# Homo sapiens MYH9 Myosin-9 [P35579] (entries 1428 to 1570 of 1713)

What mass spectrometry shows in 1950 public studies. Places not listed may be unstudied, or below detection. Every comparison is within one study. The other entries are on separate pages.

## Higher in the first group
- osteogenic induction for 14 days vs growth medium (day 0), mock control cells, in human ASC/TERT1 adipose-derived mesenchymal stem cells carrying an empty vector: 1.8-fold (n=3)
- osteogenic induction for 14 days vs growth medium (day 0), control shRNA cells, in human ASC/TERT1 adipose-derived mesenchymal stem cells carrying a control shRNA vector: 1.7-fold (n=3)
- anti-tuberculosis treated pulmonary TB vs untreated pulmonary TB, in size-exclusion-isolated exosomes from blood plasma of adult humans: 4.2-fold (n=3)
- MIS-C fully recovered vs MIS-C acute stage, in blood plasma of children: 2.6-fold (n=8)
- 3 months after liposomal amphotericin B treatment vs active disease before treatment, in plasma-derived extracellular vesicles from patients with visceral leishmaniasis: 2.7-fold (n=3, technical repeats)
- activated TB vs controls, in serum extracellular vesicles from healthy adult volunteers in a TB risk study: 1.5-fold (n=16)
- tuberculosis at diagnosis vs controls, in extracellular vesicles isolated from human serum: 1.6-fold (n=16)
- tuberculosis at diagnosis vs the same cases at baseline, in extracellular vesicles isolated from human serum: 2.2-fold (n=16)
- bone marrow (immature) reticulocytes vs circulating reticulocytes, in human bone marrow reticulocytes vs human circulating reticulocytes isolated from peripheral blood: 4.2-fold (n=4)
- BT-549 triple-negative breast cancer cells vs non-tumorigenic MCF-10A cells, in human BT-549 breast cancer cells vs human MCF-10A breast epithelial cells: 1.5-fold (n=9)
- SARS-CoV-2 infection (24 h) vs mock, in human Calu-3 cells: 2-fold (n=3)
- 0.1% blood spike-in vs no blood, in cerebrospinal fluid from human donors: 15-fold (n=4)
- 1% blood spike-in vs no blood, in cerebrospinal fluid from human donors: 66-fold (n=4)
- subarachnoid hemorrhage vs control, in cerebrospinal fluid from human patients: 1.7-fold (n=4)
- inflamed Crohn's disease vs non-IBD control, in colon mucosa from surgical resections of humans: 2-fold (n=8)
- P2 + P5 peptides vs untreated, in secreted proteins in serum-free culture supernatant of primary human dermal fibroblasts: quantified only in P2+P5 peptides (n=3)
- embryoid bodies vs iPSCs, in embryoid bodies differentiated from human hi12 iPSCs vs human hi12 induced pluripotent stem cells: 1.5-fold (n=3)
- embryoid body differentiation vs undifferentiated stem cells, in embryoid bodies differentiated from human H9 embryonic stem cells vs human H9 embryonic stem cells: 1.4-fold (n=3)
- embryoid body differentiation vs undifferentiated stem cells, in embryoid bodies differentiated from human HS980 embryonic stem cells vs human HS980 embryonic stem cells: 1.7-fold (n=3)
- eosinophilic esophagitis vs healthy control, in esophageal epithelial biopsies from adults: 1.6-fold (n=10)
- doxycycline-induced EWSR1-ERG knockdown vs untreated, in human EW-3 Ewing sarcoma cells with doxycycline-inducible EWSR1-ERG shRNA: 1.6-fold (n=3)
- 5 µM FRB44 vs untreated, in patient-derived GNS166 glioma stem cells cultured as adherent neural stem cell cultures: 1.7-fold (n=4)
- TGFB1 (10 ng/mL, 48 h) vs untreated, in human HCCLM3 hepatocellular carcinoma cells: 2.2-fold (n=3)
- GTPBP8 knockout vs wild type, in mitochondria isolated from human HEK293 cells: 2-fold (n=3)
- ATP5F1B knockout vs wild type, in human HEK293 cells: 2.6-fold (n=3)
- SDHA knockout vs control, in human HEK293 cells: 2.8-fold (n=3)
- day 12 of hepatogenic differentiation vs day 0 undifferentiated, in human induced pluripotent stem cells undergoing hepatogenic differentiation: 2.3-fold (n=4)
- day 12 of HC3X differentiation vs day 0 undifferentiated, in human induced pluripotent stem cells undergoing hepatogenic differentiation: 1.7-fold (n=4)
- HNF4A DNA-binding domain deletion vs wild type, at day 16, in immature hepatocytes (day 16 of differentiation) derived from human embryonic stem cells: 1.8-fold (n=4)
- vaccinia virus infection (18 h) vs mock, in human HFFF-TERT fibroblasts, cell-surface glycoprotein enrichment: 2.3-fold (n=2)
- ATRA (10 µM, 72 h) vs no ATRA, wild type, in human HL-60 cells: 1.8-fold (n=2)
- sodium butyrate (0.5 mM, 5 days) vs undifferentiated, in human HL-60 clone 15 cells: 1.6-fold (n=4)
- sodium butyrate plus IL-5 (5 days) vs undifferentiated, in human HL-60 clone 15 cells: 1.6-fold (n=4)
- ionizing radiation-induced senescence vs proliferating cells, in human hTERT RPE-1 retinal pigment epithelial cells: 1.8-fold (n=4)
- MERS-CoV infection (24 h) vs mock, in human Huh7 hepatoma cells: 1.8-fold (n=3)
- day 7 vs day 0 of differentiation, in human imBMEP-A immortalized bone marrow erythroid progenitor cells: 1.9-fold (n=8)
- replicative senescent vs proliferative, in NP-40-soluble fraction of human IMR90 lung fibroblasts: 1.7-fold (n=4)
- induced hepatocytes vs iPSCs, both control, in induced hepatocytes differentiated from human iPSCs in culture vs human induced pluripotent stem cells: 2.9-fold (n=5)
- JC polyomavirus infection (day 14) vs mock infection, in small extracellular vesicles from the supernatant of human iPSC-derived astrocytes: 2.4-fold (n=4)
- TNFα and IL-1β stimulation (14 days) vs unstimulated, in small extracellular vesicles from the supernatant of human iPSC-derived astrocytes: 2-fold (n=5)
- pro-fibrotic conditions (no bFGF, higher seeding density) vs control (bFGF), in decellularized extracellular matrix deposited by iPSC-derived cardiac fibroblasts: 3.5-fold (n=3)
- day 60 vs day 5 of maturation, cTnC D65A mutant, in human iPSC-derived cardiomyocytes: 2.9-fold (n=3)
- iPSC-derived endothelial cells (day 21) vs undifferentiated iPSCs, in human iPSC-derived endothelial cells vs human induced pluripotent stem cells: 9.4-fold (n=3)
- day 17 of differentiation vs day 0, in human induced pluripotent stem cells differentiated into keratinocytes in culture: 3.6-fold (n=5)
- day 21 of differentiation vs day 0 iPSCs, in human Ff-I01 iPSCs differentiated into hepatocyte-like cells in 2D culture: 1.4-fold (n=3)
- apical-out suspension culture vs Matrigel culture, both in differentiation medium for 6 days, in human jejunal enteroids derived from adult stem cells: 1.9-fold (n=4)
- PMA vs untreated, in SNORD127-inactivated cells, in human K562 cells with SNORD127 gene inactivated: 2.3-fold (n=3)
- PMA vs untreated, in SNORD98-inactivated cells, in human K562 cells with SNORD98 gene inactivated: 1.8-fold (n=4)
- PMA vs untreated, in SNORD91A-inactivated cells, in human K562 cells with SNORD91A gene inactivated: 2.1-fold (n=4)
- chromophobe renal cell carcinoma tumour vs adjacent healthy kidney tissue, in adjacent non-tumour kidney tissue from patients with chromophobe renal cell carcinoma: 1.6-fold (n=10)
- HFrEF without right ventricular dysfunction vs non-failing donor hearts, in left ventricular myocardium of human hearts: 4.7-fold (n=10)
- HFrEF with right ventricular dysfunction vs non-failing donor hearts, in left ventricular myocardium of human hearts: 6.9-fold (n=10)
- severe alcohol-related hepatitis vs healthy liver, in RIPA-soluble protein fraction of human liver tissue: 6.5-fold (n=11)
- alcohol-related cirrhosis vs healthy liver, in RIPA-soluble protein fraction of human liver tissue: 3.4-fold (n=11)
- severe alcohol-related hepatitis vs alcohol-related cirrhosis, in RIPA-soluble protein fraction of human liver tissue: 1.9-fold (n=12)
- severe alcohol-related hepatitis vs healthy liver, in RIPA-insoluble protein fraction of human liver tissue: 1.8-fold (n=11)
- apalutamide-resistant vs parental, in human LNCaP prostate cancer cells grown in 2D culture: 1.8-fold (n=3)
- 10 nM R1881 vs ethanol vehicle, in human LNCaP cells grown in charcoal-stripped serum medium: 1.8-fold (n=3)
- day 15 of differentiation vs day 0, wild type, in human LUHMES cells differentiated towards neurons in culture: 1.6-fold (n=3)
- CL1-5 cell line vs CL1-0 cell line, in membrane proteins from human lung adenocarcinoma cell lines: 1.7-fold (n=3)
- TGF-β1 (10 days) vs untreated, in human MCF10A cells: 1.8-fold (n=2)
- long-term estrogen-deprived (LTED) vs parental, both serum-starved and unstimulated, in human MCF7 breast cancer cells: 1.8-fold (n=3)
- long-term estrogen-deprived (LTED) cells in their own estrogen-free medium vs parental cells in normal medium, in human MCF7 breast cancer cells: 2-fold (n=3)
- long-term estrogen deprivation vs parental regular medium, in human MCF7 breast cancer cells: 1.8-fold (n=3)
- palbociclib (7 days) vs DMSO, in serum-containing medium, in human MDA-MB-231 breast cancer cells: 1.5-fold (n=2)
- palbociclib (7 days) vs DMSO, serum-free medium for the last 24 h, in human MDA-MB-231 breast cancer cells: 1.4-fold (n=3)
- palbociclib (7 days) vs DMSO, in serum-free culture medium of human MDA-MB-231 breast cancer cells: 1.8-fold (n=3)
- P3H1 siRNA vs control siRNA, in human MIA PaCa-2 pancreatic cancer cells: 1.8-fold (n=3)
- RMC-7977 (168 h) vs DMSO, in human PANC-1 pancreatic cancer cells: 1.5-fold (n=3)
- pancreatic ductal adenocarcinoma vs normal, in formalin-fixed paraffin-embedded pancreas tissue from people: 3.3-fold (n=9)
- 12 h after enzymatic dissociation vs undissociated monolayer, in human induced pluripotent stem cell-derived retinal pigment epithelium monolayers: 1.4-fold (n=3)
- 48 h after enzymatic dissociation vs undissociated monolayer, in human induced pluripotent stem cell-derived retinal pigment epithelium monolayers: 1.6-fold (n=3)
- HFrEF without right ventricular dysfunction vs non-failing donor hearts, in right ventricular myocardium of human hearts: 2.9-fold (n=10)
- HFrEF with right ventricular dysfunction vs non-failing donor hearts, in right ventricular myocardium of human hearts: 3.6-fold (n=10)
- 2 days after wounding vs 1 day after wounding, in full-thickness skin biopsies from leg wounds of healthy older adults: 2-fold (n=14)
- 7 days after wounding vs 1 day after wounding, in full-thickness skin biopsies from leg wounds of healthy older adults: 1.6-fold (n=14)
- periprosthetic joint infection vs non-infectious arthroplasty failure, in sonicate fluid from arthroplasty components removed at revision surgery from people: 1.7-fold (n=24)
- primary ciliary dyskinesia vs cystic fibrosis before therapy, in sputum of adults and adolescents: 1.6-fold (n=29)
- BAP1 overexpression vs control, after syncytiotrophoblast differentiation, in syncytiotrophoblasts differentiated in culture from human trophoblast stem cells: 1.6-fold (n=3)
- H2O2 (20 min) vs untreated, in chromatin fraction of human U2OS cells: 1.7-fold (n=4)
- TBXT-inhibiting DARPin D4 vs control DARPin E3_5, both with IGFBP3 knockout, in human UM-Chor1 chordoma cells expressing Cas9: 1.6-fold (n=3)
- reconditioning with whole blood vs decellularized, in tissue-engineered human veins: 1.4-fold (n=15)

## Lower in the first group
- about 31-33 weeks vs about 26 weeks of gestation, in albumin-depleted amniotic fluid from pregnant women: 1.4-fold (n=7)
- HIV-1 and SARS-CoV-2 co-infection vs mock, in primary human brain astrocytes cultured from healthy cortical tissue: 1.4-fold (n=3)
- EBV infection (4 days) vs uninfected, in primary B cells isolated from human peripheral blood and cultured: 1.7-fold (n=3)
- EBV infection (7 days) vs uninfected, in primary B cells isolated from human peripheral blood and cultured: 1.7-fold (n=3)
- EBV infection (14 days) vs uninfected, in primary B cells isolated from human peripheral blood and cultured: 1.7-fold (n=3)
- EBV infection (28 days) vs uninfected, in primary B cells isolated from human peripheral blood and cultured: 1.5-fold (n=3)
- 7 days storage vs immediate processing, citrate tube, in large extracellular vesicles isolated from blood plasma of healthy adults: 4-fold (n=3)
- day 43 vs day 0 of differentiation, in human cerebral organoids derived from stem cells: 1.7-fold (n=4)
- day 70 vs day 0 of differentiation, in human cerebral organoids derived from stem cells: 1.9-fold (n=4)
- day 120 vs day 0 of differentiation, in human cerebral organoids derived from stem cells: 2-fold (n=4)
- neurons vs neural progenitor cells, in cortical neurons differentiated from human induced pluripotent stem cells vs neural progenitor cells differentiated from human induced pluripotent stem cells: 2.4-fold (n=6)
- cortical organoids (IDMA medium) vs undifferentiated iPSCs, in 10-week cortical organoids differentiated from human induced pluripotent stem cells vs human induced pluripotent stem cells (UCLiOO017-A-1 line): 4.9-fold (n=3)
- cortical organoids (BrainPhys medium) vs undifferentiated iPSCs, in 10-week cortical organoids differentiated from human induced pluripotent stem cells vs human induced pluripotent stem cells (UCLiOO017-A-1 line): 3.6-fold (n=3)
- conversion into adipocyte-like cells vs non-converted fibroblasts, in normal human dermal fibroblasts cultured in vitro: 1.6-fold (n=6)
- 14 days of differentiation (PBS) vs undifferentiated, in human neural stem cells differentiated in culture for 14 days vs human neural stem cells in culture: 3.5-fold (n=3)
- 30 days of differentiation vs undifferentiated stem cells, in human neocortex-derived neuroepithelial stem cell cultures: 5-fold (n=3)
- 60 days of differentiation vs undifferentiated stem cells, in human neocortex-derived neuroepithelial stem cell cultures: 5.3-fold (n=3)
- 90 days of differentiation vs undifferentiated stem cells, in human neocortex-derived neuroepithelial stem cell cultures: 6.4-fold (n=3)
- 120 days of differentiation vs undifferentiated stem cells, in human neocortex-derived neuroepithelial stem cell cultures: 10-fold (n=2)
- rosiglitazone vs solvent control, in adipocytes differentiated in culture from stromal vascular fraction cells of human subcutaneous adipose tissue: 2.8-fold (n=7)
- HCMV infection (48 h) vs mock, in wild-type cells, in human HFF-1 foreskin fibroblasts: 1.5-fold (n=4)
- HCMV infection (72 h) vs mock, in wild-type cells, in human HFF-1 foreskin fibroblasts: 2.1-fold (n=4)
- HCMV infection (72 h) vs mock, in ZAP knockout cells, in human HFF-1 foreskin fibroblasts: 1.8-fold (n=4)
- Torin2 (24 h) vs DMSO, in human HMC3 microglial cells: 1.5-fold (n=3)
- 5 uM alpha-amanitin (24 h) vs DMSO control, in secretome (conditioned medium) of human Huh-7 cells: 1.3-fold (n=2)
- Ngn2-induced neurons (18 days) vs hiPSCs, in human hiPSC-derived Ngn2-induced neurons vs human hiPSCs: 2.7-fold (n=2)
- day 4 vs day 0 of neuronal differentiation, in H9 human embryonic stem cells differentiating into induced neurons by NGN2 induction: 1.4-fold (n=2)
- day 6 vs day 0 of neuronal differentiation, in H9 human embryonic stem cells differentiating into induced neurons by NGN2 induction: 1.5-fold (n=2)
- day 8 vs day 0 of neuronal differentiation, in H9 human embryonic stem cells differentiating into induced neurons by NGN2 induction: 2.3-fold (n=2)
- day 10 vs day 0 of neuronal differentiation, in H9 human embryonic stem cells differentiating into induced neurons by NGN2 induction: 2.3-fold (n=2)
- day 12 vs day 0 of neuronal differentiation, in H9 human embryonic stem cells differentiating into induced neurons by NGN2 induction: 1.9-fold (n=2)
- day 7 of neuronal induction vs undifferentiated iPSCs, in human iPSC-derived cells carrying doxycycline-inducible NGN2, cultured feeder-free: 2-fold (n=3)
- day 14 of neuronal induction vs undifferentiated iPSCs, in human iPSC-derived cells carrying doxycycline-inducible NGN2, cultured feeder-free: 2.9-fold (n=3)
- iPSC 201B7 vs parental dermal fibroblasts, in human induced pluripotent stem cells 201B7 vs human dermal fibroblasts HDF1388 in culture: 2.1-fold (n=3)
- day 7 of differentiation vs day 0 iPSCs, in human Ff-I01 iPSCs differentiated into hepatocyte-like cells in 2D culture: 1.9-fold (n=3)
- day 9 of differentiation vs day 0 iPSCs, in human Ff-I01 iPSCs differentiated into hepatocyte-like cells in 2D culture: 1.3-fold (n=3)
- chronic BRAF-inhibitor resistant vs parental, both DMSO-treated, in human K029A melanoma cells: 1.9-fold (n=3)
- ATP6V1E1 knockdown vs non-targeting control, in lysosomes isolated by Lyso-IP from human K562 CRISPRi cells (total lysosomal extract): 1.5-fold (n=3)
- differentiation day 3 (72 h) vs proliferating myoblasts (day -1), in immortalized human KM155C25 skeletal muscle satellite cells: 1.6-fold (n=3)
- differentiation day 4 (96 h) vs proliferating myoblasts (day -1), in immortalized human KM155C25 skeletal muscle satellite cells: 1.7-fold (n=3)
- M1 macrophages vs monocytes, in monocyte-derived myeloid cells from healthy human blood donors vs monocytes from healthy human blood donors: 1.7-fold (n=3)
- M2 macrophages vs monocytes, in monocyte-derived myeloid cells from healthy human blood donors vs monocytes from healthy human blood donors: 1.5-fold (n=3)
- radioresistant vs parental (radiosensitive), in human MDA-MB-231 triple-negative breast cancer cells: 2-fold (n=3)
- formalin-fixed paraffin-embedded vs fresh frozen preservation, in WHO grade I meningioma tumour tissue from patients: 2.2-fold (n=8)
- 100 nM crenolanib vs DMSO control, in extracellular vesicles secreted by human MOLM-14 acute myeloid leukemia cells: 2-fold (n=3)
- 10 nM crenolanib plus 50 nM HPI-1 vs DMSO control, in extracellular vesicles secreted by human MOLM-14 acute myeloid leukemia cells: 1.8-fold (n=3)
- interferon gamma (M1 polarisation) vs M-CSF-only control, in surface proteins of human monocyte-derived macrophages differentiated in culture from CD14+ blood monocytes: 17-fold (n=2)
- day 21 neural stem cells vs day 0 iPSCs, in 3D neural stem cell spheroids derived from human SBAD2 iPSCs by neural induction vs human SBAD2 induced pluripotent stem cells: 1.9-fold (n=5)
- 5 uM brequinar (24 h) vs DMSO, in human PaTu-8902 pancreatic cancer cells: 1.5-fold (n=3)
- 500 nM brequinar (7 days) vs DMSO, in human PaTu-8902 pancreatic cancer cells: 1.4-fold (n=3)
- blood frozen at -80 °C for 21 days vs fresh, extruded vesicles, in erythrocyte membrane vesicles extruded from ghosts of human donor erythrocytes: 3.7-fold (n=3)
- day 3 vs day 0 of neuronal induction, 2D culture, in human ReNcell neural stem cells differentiated into neurons: 1.3-fold (n=2)
- day 8 vs day 0 of neuronal induction, 2D culture, in human ReNcell neural stem cells differentiated into neurons: 1.5-fold (n=2)
- day 18 vs day 0 of neuronal induction, 2D culture, in human ReNcell neural stem cells differentiated into neurons: 1.8-fold (n=2)
- day 3 vs day 0 of neuronal induction, 3D culture, in human ReNcell neural stem cells differentiated into neurons: 1.3-fold (n=2); this study has 2 more such comparisons
- pasteurization (65 C, 30 min) vs non-processed, in stimulated whole saliva pooled from healthy adult volunteers: 3-fold (n=3)
- 6 months after non-surgical periodontal treatment vs before treatment, in saliva of adults with stage III grade C periodontitis: 1.7-fold (n=10)
- 10 µM TBBPA vs DMSO (4 days), in in vitro differentiated human SGBS adipocytes: 1.5-fold (n=4)
- rosiglitazone vs DMSO (8 days), in in vitro differentiated human SGBS adipocytes: 1.5-fold (n=3)
- 10 µM TBBPS vs DMSO (8 days), in in vitro differentiated human SGBS adipocytes: 1.7-fold (n=4)
- 10 µM TCBPA vs DMSO (8 days), in in vitro differentiated human SGBS adipocytes: 1.7-fold (n=4)